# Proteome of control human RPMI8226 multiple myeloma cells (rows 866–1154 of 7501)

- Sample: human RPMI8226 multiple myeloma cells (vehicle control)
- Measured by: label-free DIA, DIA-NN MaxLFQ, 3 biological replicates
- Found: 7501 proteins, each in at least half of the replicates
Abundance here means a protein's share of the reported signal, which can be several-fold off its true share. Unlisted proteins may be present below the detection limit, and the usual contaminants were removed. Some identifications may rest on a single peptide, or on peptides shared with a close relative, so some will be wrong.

| symbol | name | amount (%) |
| --- | --- | --- |
| LUC7L2 | Putative RNA-binding protein Luc7-like 2 | 0.017 |
| RER1 | Protein RER1 | 0.017 |
| SPTAN1 | Spectrin alpha chain, non-erythrocytic 1 | 0.017 |
| PYCR2 | Pyrroline-5-carboxylate reductase 2 | 0.017 |
| CD70 | CD70 antigen | 0.017 |
| CHD4 | Chromodomain-helicase-DNA-binding protein 4 | 0.017 |
| CPSF6 | Cleavage and polyadenylation specificity factor subunit 6 | 0.017 |
| SRPRB | Signal recognition particle receptor subunit beta | 0.017 |
| RAD23A | UV excision repair protein RAD23 homolog A | 0.017 |
| TFRC | Transferrin receptor protein 1 | 0.017 |
| FLNA | Filamin-A | 0.017 |
| EIF3G | Eukaryotic translation initiation factor 3 subunit G | 0.017 |
| RPL36A/RPL36AL | Large ribosomal subunit protein eL42 | 0.017 |
| HAT1 | Histone acetyltransferase type B catalytic subunit | 0.017 |
| SEC23B | Protein transport protein Sec23B | 0.017 |
| TMEM205 | Transmembrane protein 205 | 0.017 |
| APEH | Acylamino-acid-releasing enzyme | 0.017 |
| SNRNP200 | U5 small nuclear ribonucleoprotein 200 kDa helicase | 0.017 |
| EIF3C | Eukaryotic translation initiation factor 3 subunit C | 0.017 |
| FAM162A | Protein FAM162A | 0.017 |
| NDUFA7 | NADH dehydrogenase [ubiquinone] 1 alpha subcomplex subunit 7 | 0.017 |
| ARL1 | ADP-ribosylation factor-like protein 1 | 0.017 |
| PDCD6IP | Programmed cell death 6-interacting protein | 0.017 |
| TOMM22 | Mitochondrial import receptor subunit TOM22 homolog | 0.017 |
| GBE1 | 1,4-alpha-glucan-branching enzyme | 0.017 |
| PLEC | Plectin | 0.017 |
| SPTBN1 | Spectrin beta chain, non-erythrocytic 1 | 0.017 |
| XPO1 | Exportin-1 | 0.017 |
| GATD3 | Glutamine amidotransferase-like class 1 domain-containing protein 3, mitochondrial | 0.017 |
| CSK | Tyrosine-protein kinase CSK | 0.017 |
| MRPL38 | Large ribosomal subunit protein mL38 | 0.017 |
| CENPF | Centromere protein F | 0.017 |
| NDUFA9 | NADH dehydrogenase [ubiquinone] 1 alpha subcomplex subunit 9, mitochondrial | 0.017 |
| MRPS9 | Small ribosomal subunit protein uS9m | 0.017 |
| GLUD1 | Glutamate dehydrogenase 1, mitochondrial | 0.017 |
| CCAR1 | Cell division cycle and apoptosis regulator protein 1 | 0.017 |
| STOM | Stomatin | 0.017 |
| SMPDL3B | Acid sphingomyelinase-like phosphodiesterase 3b | 0.017 |
| PMPCA | Mitochondrial-processing peptidase subunit alpha | 0.016 |
| LPXN | Leupaxin | 0.016 |
| LARS1 | Leucine--tRNA ligase, cytoplasmic | 0.016 |
| ORC3 | Origin recognition complex subunit 3 | 0.016 |
| MTHFD2 | Bifunctional methylenetetrahydrofolate dehydrogenase/cyclohydrolase, mitochondrial | 0.016 |
| EIF3E | Eukaryotic translation initiation factor 3 subunit E | 0.016 |
| TUBB6 | Tubulin beta-6 chain | 0.016 |
| GSPT2 | Eukaryotic peptide chain release factor GTP-binding subunit ERF3B | 0.016 |
| ACSL4 | Long-chain-fatty-acid--CoA ligase 4 | 0.016 |
| SLC1A4 | Neutral amino acid transporter A | 0.016 |
| APOBEC3B | DNA dC->dU-editing enzyme APOBEC-3B | 0.016 |
| NAE1 | NEDD8-activating enzyme E1 regulatory subunit | 0.016 |
| EIF3I | Eukaryotic translation initiation factor 3 subunit I | 0.016 |
| EIF4E | Eukaryotic translation initiation factor 4E | 0.016 |
| SMARCC1 | SWI/SNF complex subunit SMARCC1 | 0.016 |
| CLPP | ATP-dependent Clp protease proteolytic subunit, mitochondrial | 0.016 |
| EIF3L | Eukaryotic translation initiation factor 3 subunit L | 0.016 |
| BUB3 | Mitotic checkpoint protein BUB3 | 0.016 |
| LSM2 | U6 snRNA-associated Sm-like protein LSm2 | 0.016 |
| CLIC2 | Chloride intracellular channel protein 2 | 0.016 |
| PSMG1 | Proteasome assembly chaperone 1 | 0.016 |
| NDUFA10 | NADH dehydrogenase [ubiquinone] 1 alpha subcomplex subunit 10, mitochondrial | 0.016 |
| FUBP1 | Far upstream element-binding protein 1 | 0.016 |
| ITPA | Inosine triphosphate pyrophosphatase | 0.016 |
| VPS35 | Vacuolar protein sorting-associated protein 35 | 0.016 |
| GLS | Glutaminase kidney isoform, mitochondrial | 0.016 |
| DCTPP1 | dCTP pyrophosphatase 1 | 0.016 |
| MLEC | Malectin | 0.016 |
| RPS5 | Small ribosomal subunit protein uS7 | 0.016 |
| RAB27A | Ras-related protein Rab-27A | 0.016 |
| NLN | Neurolysin, mitochondrial | 0.016 |
| LSM8 | U6 snRNA-associated Sm-like protein LSm8 | 0.016 |
| PUF60 | Poly(U)-binding-splicing factor PUF60 | 0.016 |
| UBE2L3 | Ubiquitin-conjugating enzyme E2 L3 | 0.016 |
| LSM6 | U6 snRNA-associated Sm-like protein LSm6 | 0.016 |
| SHMT1 | Serine hydroxymethyltransferase, cytosolic | 0.016 |
| PPAT | Amidophosphoribosyltransferase | 0.016 |
| RBM25 | RNA-binding protein 25 | 0.016 |
| TRIP13 | Pachytene checkpoint protein 2 homolog | 0.016 |
| PRMT5 | Protein arginine N-methyltransferase 5 | 0.016 |
| CISD1 | CDGSH iron-sulfur domain-containing protein 1 | 0.016 |
| ERAP1 | Endoplasmic reticulum aminopeptidase 1 | 0.016 |
| ARHGEF2 | Rho guanine nucleotide exchange factor 2 | 0.016 |
| PSMB7 | Proteasome subunit beta type-7 | 0.016 |
| SMARCA4 | SWI/SNF-related matrix-associated actin-dependent regulator of chromatin subfamily A member 4 | 0.015 |
| SUCLG1 | Succinate--CoA ligase [ADP/GDP-forming] subunit alpha, mitochondrial | 0.015 |
| RTRAF | RNA transcription, translation and transport factor protein | 0.015 |
| LTA4H | Leukotriene A-4 hydrolase | 0.015 |
| TMED7 | Transmembrane emp24 domain-containing protein 7 | 0.015 |
| PCYOX1L | Prenylcysteine oxidase 1-like | 0.015 |
| ATL3 | Atlastin-3 | 0.015 |
| CLTA | Clathrin light chain A | 0.015 |
| DYNLRB1 | Dynein light chain roadblock-type 1 | 0.015 |
| ANXA7 | Annexin A7 | 0.015 |
| NOP2 | 28S rRNA (cytosine(4447)-C(5))-methyltransferase | 0.015 |
| PRKACA | cAMP-dependent protein kinase catalytic subunit alpha | 0.015 |
| UROD | Uroporphyrinogen decarboxylase | 0.015 |
| GCN1 | Stalled ribosome sensor GCN1 | 0.015 |
| LSP1 | Lymphocyte-specific protein 1 | 0.015 |
| PCNP | PEST proteolytic signal-containing nuclear protein | 0.015 |
| RRBP1 | Ribosome-binding protein 1 | 0.015 |
| BZW1 | eIF5-mimic protein 2 | 0.015 |
| PDXP | Chronophin | 0.015 |
| TMEM43 | Transmembrane protein 43 | 0.015 |
| HARS1 | Histidine--tRNA ligase, cytoplasmic | 0.015 |
| MTPN | Myotrophin | 0.015 |
| PPM1G | Protein phosphatase 1G | 0.015 |
| NPM3 | Nucleoplasmin-3 | 0.015 |
| FARSA | Phenylalanine--tRNA ligase alpha subunit | 0.015 |
| DLST | Dihydrolipoyllysine-residue succinyltransferase component of 2-oxoglutarate dehydrogenase complex, mitochondrial | 0.015 |
| RAB2A | Ras-related protein Rab-2A | 0.015 |
| RNH1 | Ribonuclease inhibitor | 0.015 |
| CHCHD4 | Mitochondrial intermembrane space import and assembly protein 40 | 0.015 |
| SCD | Stearoyl-CoA desaturase | 0.015 |
| NDUFA8 | NADH dehydrogenase [ubiquinone] 1 alpha subcomplex subunit 8 | 0.015 |
| HLA-H | Putative HLA class I histocompatibility antigen, alpha chain H | 0.015 |
| REXO2 | Oligoribonuclease, mitochondrial | 0.015 |
| ZC3H15 | Zinc finger CCCH domain-containing protein 15 | 0.015 |
| PSPC1 | Paraspeckle component 1 | 0.015 |
| LARP1 | La-related protein 1 | 0.015 |
| UGGT1 | UDP-glucose:glycoprotein glucosyltransferase 1 | 0.015 |
| URM1 | Ubiquitin-related modifier 1 | 0.015 |
| ACP1 | Low molecular weight phosphotyrosine protein phosphatase | 0.015 |
| CTPS1 | CTP synthase 1 | 0.015 |
| COASY | Bifunctional coenzyme A synthase | 0.015 |
| ACOT13 | Acyl-coenzyme A thioesterase 13 | 0.015 |
| ARL8B | ADP-ribosylation factor-like protein 8B | 0.015 |
| SMC3 | Structural maintenance of chromosomes protein 3 | 0.015 |
| WDR12 | Ribosome biogenesis protein WDR12 | 0.015 |
| PPIH | Peptidyl-prolyl cis-trans isomerase H | 0.015 |
| CSNK2A1 | Casein kinase II subunit alpha | 0.015 |
| DDX18 | ATP-dependent RNA helicase DDX18 | 0.015 |
| PLIN3 | Perilipin-3 | 0.015 |
| ESF1 | ESF1 homolog | 0.015 |
| NSFL1C | NSFL1 cofactor p47 | 0.015 |
| EIF3H | Eukaryotic translation initiation factor 3 subunit H | 0.014 |
| ACAP1 | Arf-GAP with coiled-coil, ANK repeat and PH domain-containing protein 1 | 0.014 |
| RAB14 | Ras-related protein Rab-14 | 0.014 |
| THRAP3 | Thyroid hormone receptor-associated protein 3 | 0.014 |
| STS | Steryl-sulfatase | 0.014 |
| NDUFS5 | NADH dehydrogenase [ubiquinone] iron-sulfur protein 5 | 0.014 |
| PES1 | Pescadillo homolog | 0.014 |
| NDUFS1 | NADH-ubiquinone oxidoreductase 75 kDa subunit, mitochondrial | 0.014 |
| ATG3 | Ubiquitin-like-conjugating enzyme ATG3 | 0.014 |
| TMX1 | Thioredoxin-related transmembrane protein 1 | 0.014 |
| CPNE1 | Copine-1 | 0.014 |
| LAMP1 | Lysosome-associated membrane glycoprotein 1 | 0.014 |
| F11R | Junctional adhesion molecule A | 0.014 |
| DRG1 | Developmentally-regulated GTP-binding protein 1 | 0.014 |
| PITPNB | Phosphatidylinositol transfer protein beta isoform | 0.014 |
| PSMD13 | 26S proteasome non-ATPase regulatory subunit 13 | 0.014 |
| FAM107B | Protein FAM107B | 0.014 |
| ADD1 | Alpha-adducin | 0.014 |
| PFDN4 | Prefoldin subunit 4 | 0.014 |
| IRF4 | Interferon regulatory factor 4 | 0.014 |
| NDUFB3 | NADH dehydrogenase [ubiquinone] 1 beta subcomplex subunit 3 | 0.014 |
| SLC25A20 | Mitochondrial carnitine/acylcarnitine carrier protein | 0.014 |
| HNRNPUL1 | Heterogeneous nuclear ribonucleoprotein U-like protein 1 | 0.014 |
| FKBP4 | Peptidyl-prolyl cis-trans isomerase FKBP4 | 0.014 |
| WIPF1 | WAS/WASL-interacting protein family member 1 | 0.014 |
| ANAPC1 | Anaphase-promoting complex subunit 1 | 0.014 |
| PDCD10 | Programmed cell death protein 10 | 0.014 |
| FKBP3 | Peptidyl-prolyl cis-trans isomerase FKBP3 | 0.014 |
| PDXK | Pyridoxal kinase | 0.014 |
| RPE | Ribulose-phosphate 3-epimerase | 0.014 |
| XPOT | Exportin-T | 0.014 |
| AP1G1 | AP-1 complex subunit gamma-1 | 0.014 |
| BCLAF1 | Bcl-2-associated transcription factor 1 | 0.014 |
| NDUFS4 | NADH dehydrogenase [ubiquinone] iron-sulfur protein 4, mitochondrial | 0.014 |
| HEATR1 | HEAT repeat-containing protein 1 | 0.014 |
| U2AF1 | Splicing factor U2AF 35 kDa subunit | 0.014 |
| RBM12 | RNA-binding protein 12 | 0.014 |
| ALDOC | Fructose-bisphosphate aldolase C | 0.014 |
| HACD3 | Very-long-chain (3R)-3-hydroxyacyl-CoA dehydratase 3 | 0.014 |
| DNAJB11 | DnaJ homolog subfamily B member 11 | 0.014 |
| DKC1 | H/ACA ribonucleoprotein complex subunit DKC1 | 0.014 |
| PNP | Purine nucleoside phosphorylase | 0.014 |
| DNAJA2 | DnaJ homolog subfamily A member 2 | 0.014 |
| PSMD6 | 26S proteasome non-ATPase regulatory subunit 6 | 0.014 |
| TOMM34 | Mitochondrial import receptor subunit TOM34 | 0.014 |
| GCDH | Glutaryl-CoA dehydrogenase, mitochondrial | 0.014 |
| NOMO2 | BOS complex subunit NOMO2 | 0.014 |
| NELFE | Negative elongation factor E | 0.014 |
| RAB5A | Ras-related protein Rab-5A | 0.014 |
| SUCLG2 | Succinate--CoA ligase [GDP-forming] subunit beta, mitochondrial | 0.014 |
| TMX2 | Thioredoxin-related transmembrane protein 2 | 0.014 |
| DIAPH1 | Protein diaphanous homolog 1 | 0.014 |
| NDUFV1 | NADH dehydrogenase [ubiquinone] flavoprotein 1, mitochondrial | 0.014 |
| NAA50 | N-alpha-acetyltransferase 50 | 0.014 |
| PRPF6 | Pre-mRNA-processing factor 6 | 0.013 |
| PREB | Guanine nucleotide-exchange factor SEC12 | 0.013 |
| IDI1 | Isopentenyl-diphosphate Delta-isomerase 1 | 0.013 |
| SEC22B | Vesicle-trafficking protein SEC22b | 0.013 |
| SLC38A5 | Sodium-coupled neutral amino acid transporter 5 | 0.013 |
| OXCT1 | Succinyl-CoA:3-ketoacid coenzyme A transferase 1, mitochondrial | 0.013 |
| UBE2T | Ubiquitin-conjugating enzyme E2 T | 0.013 |
| BUD31 | Protein BUD31 homolog | 0.013 |
| CASP3 | Caspase-3 | 0.013 |
| NDUFS7 | NADH dehydrogenase [ubiquinone] iron-sulfur protein 7, mitochondrial | 0.013 |
| TMED9 | Transmembrane emp24 domain-containing protein 9 | 0.013 |
| SMU1 | WD40 repeat-containing protein SMU1 | 0.013 |
| PMPCB | Mitochondrial-processing peptidase subunit beta | 0.013 |
| CARS1 | Cysteine--tRNA ligase, cytoplasmic | 0.013 |
| EVI2B | Protein EVI2B | 0.013 |
| HEXA | Beta-hexosaminidase subunit alpha | 0.013 |
| SF3A2 | Splicing factor 3A subunit 2 | 0.013 |
| CLTB | Clathrin light chain B | 0.013 |
| PFDN1 | Prefoldin subunit 1 | 0.013 |
| EPHX1 | Epoxide hydrolase 1 | 0.013 |
| ARPC5L | Actin-related protein 2/3 complex subunit 5-like protein | 0.013 |
| UAP1 | UDP-N-acetylhexosamine pyrophosphorylase | 0.013 |
| TMED5 | Transmembrane emp24 domain-containing protein 5 | 0.013 |
| PRKAR1A | cAMP-dependent protein kinase type I-alpha regulatory subunit | 0.013 |
| PGRMC2 | Membrane-associated progesterone receptor component 2 | 0.013 |
| ADK | Adenosine kinase | 0.013 |
| ATP6V0D1 | V-type proton ATPase subunit d 1 | 0.013 |
| ERP44 | Endoplasmic reticulum resident protein 44 | 0.013 |
| APOO | MICOS complex subunit MIC26 | 0.013 |
| STRAP | Serine-threonine kinase receptor-associated protein | 0.013 |
| NOL7 | U3 small nucleolar RNA-associated protein NOL7 | 0.013 |
| H3C1/H3-3A/H3-4/… | Histone H3.1 | 0.013 |
| SERPINB1 | Leukocyte elastase inhibitor | 0.013 |
| CAPRIN1 | Caprin-1 | 0.013 |
| UBE2L6 | Ubiquitin/ISG15-conjugating enzyme E2 L6 | 0.013 |
| PSMB9 | Proteasome subunit beta type-9 | 0.013 |
| PCK2 | Phosphoenolpyruvate carboxykinase [GTP], mitochondrial | 0.013 |
| SMARCA5 | SWI/SNF-related matrix-associated actin-dependent regulator of chromatin subfamily A member 5 | 0.013 |
| HCFC1 | Host cell factor 1 | 0.013 |
| CKAP5 | Cytoskeleton-associated protein 5 | 0.013 |
| RAP2B | Ras-related protein Rap-2b | 0.013 |
| DNAJB1 | DnaJ homolog subfamily B member 1 | 0.013 |
| CARHSP1 | Calcium-regulated heat-stable protein 1 | 0.013 |
| ME2 | NAD-dependent malic enzyme, mitochondrial | 0.013 |
| FAH | Fumarylacetoacetase | 0.013 |
| LDHAL6B | L-lactate dehydrogenase A-like 6B | 0.013 |
| CNN2 | Calponin-2 | 0.013 |
| DHRS7 | Dehydrogenase/reductase SDR family member 7 | 0.013 |
| NOC2L | Nucleolar complex protein 2 homolog | 0.013 |
| GORASP2 | Golgi reassembly-stacking protein 2 | 0.013 |
| HSP90AA4P | Putative heat shock protein HSP 90-alpha A4 | 0.013 |
| RANBP2 | E3 SUMO-protein ligase RanBP2 | 0.013 |
| GSR | Glutathione reductase, mitochondrial | 0.013 |
| ADISSP | Adipose-secreted signaling protein | 0.013 |
| RO60 | RNA-binding protein RO60 | 0.013 |
| NDUFA11 | NADH dehydrogenase [ubiquinone] 1 alpha subcomplex subunit 11 | 0.013 |
| CYB5B | Cytochrome b5 type B | 0.013 |
| SNRPA | U1 small nuclear ribonucleoprotein A | 0.013 |
| RRS1 | Ribosome biogenesis regulatory protein homolog | 0.013 |
| HTATSF1 | 17S U2 SnRNP complex component HTATSF1 | 0.013 |
| HSD17B4 | Peroxisomal multifunctional enzyme type 2 | 0.013 |
| TXN2 | Thioredoxin, mitochondrial | 0.013 |
| CISD2 | CDGSH iron-sulfur domain-containing protein 2 | 0.013 |
| TLN1 | Talin-1 | 0.013 |
| FLII | Protein flightless-1 homolog | 0.013 |
| ATRX | Transcriptional regulator ATRX | 0.013 |
| UGP2 | UTP--glucose-1-phosphate uridylyltransferase | 0.013 |
| SF3B6 | Splicing factor 3B subunit 6 | 0.012 |
| TFG | Protein TFG | 0.012 |
| DDX23 | Probable ATP-dependent RNA helicase DDX23 | 0.012 |
| COPS8 | COP9 signalosome complex subunit 8 | 0.012 |
| NUDT3 | Diphosphoinositol polyphosphate phosphohydrolase 1 | 0.012 |
| CD46 | Membrane cofactor protein | 0.012 |
| DYNLL1 | Dynein light chain 1, cytoplasmic | 0.012 |
| ARF6 | ADP-ribosylation factor 6 | 0.012 |
| UNC45A | Protein unc-45 homolog A | 0.012 |
| PTRHD1 | Putative peptidyl-tRNA hydrolase PTRHD1 | 0.012 |
| CD38 | ADP-ribosyl cyclase/cyclic ADP-ribose hydrolase 1 | 0.012 |
| SEC13 | Protein SEC13 homolog | 0.012 |
| PPP5C | Serine/threonine-protein phosphatase 5 | 0.012 |
| TMCO1 | Calcium load-activated calcium channel | 0.012 |
| NCSTN | Nicastrin | 0.012 |
| PPP2R2A | Serine/threonine-protein phosphatase 2A 55 kDa regulatory subunit B alpha isoform | 0.012 |
| ARPC5 | Actin-related protein 2/3 complex subunit 5 | 0.012 |
| TRIR | Telomerase RNA component interacting RNase | 0.012 |
| KPNA6 | Importin subunit alpha-7 | 0.012 |
| SCARB2 | Lysosome membrane protein 2 | 0.012 |
| UBTF | Nucleolar transcription factor 1 | 0.012 |
| NMT1 | Glycylpeptide N-tetradecanoyltransferase 1 | 0.012 |
| NOLC1 | Nucleolar and coiled-body phosphoprotein 1 | 0.012 |
| PCBP3 | Poly(rC)-binding protein 3 | 0.012 |
| JPT1 | Jupiter microtubule associated homolog 1 | 0.012 |
| DYNC1LI1 | Cytoplasmic dynein 1 light intermediate chain 1 | 0.012 |
| BAG6 | Large proline-rich protein BAG6 | 0.012 |
| DHCR7 | 7-dehydrocholesterol reductase | 0.012 |
| GNL3 | Guanine nucleotide-binding protein-like 3 | 0.012 |
| PML | Protein PML | 0.012 |
| STK26 | Serine/threonine-protein kinase 26 | 0.012 |
| SF3B4 | Splicing factor 3B subunit 4 | 0.012 |
| GFPT1 | Glutamine--fructose-6-phosphate aminotransferase [isomerizing] 1 | 0.012 |
| PSMC6 | 26S proteasome regulatory subunit 10B | 0.012 |
| ARHGAP4 | Rho GTPase-activating protein 4 | 0.012 |